## Sus scrofa retinal dehydrogenase 1 (XP_020920570.1)

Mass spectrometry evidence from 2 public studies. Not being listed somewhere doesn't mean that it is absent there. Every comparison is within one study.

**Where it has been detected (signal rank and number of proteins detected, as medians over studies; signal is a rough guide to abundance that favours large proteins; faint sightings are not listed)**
- muscle satellite cells: rank 190 of 2700 (1 study)
- maxillary alveolar bone: rank 270 of 430 (1 study)

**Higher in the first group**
- differentiated vs proliferating, DMD, in satellite cells isolated from skeletal muscle of 3-day-old pigs and expanded in culture: 4.4× (n=4)